== Chlorocebus sabaeus MOV10 (Mov10 RISC complex RNA helicase) ==

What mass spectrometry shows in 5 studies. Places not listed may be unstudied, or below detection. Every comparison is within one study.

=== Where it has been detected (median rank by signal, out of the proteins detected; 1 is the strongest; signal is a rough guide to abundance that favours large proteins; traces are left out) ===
Vero E6 cells  rank 800 of 5100 (2 studies, 750 to 860)
Vero E6 cells (Chlorocebus sabaeus with Severe acute respiratory syndrome coronavirus 2)  rank 1100 of 4300 (4 studies, 720 to 1200)
COS-7 cells  rank 2400 of 7900 (1 study)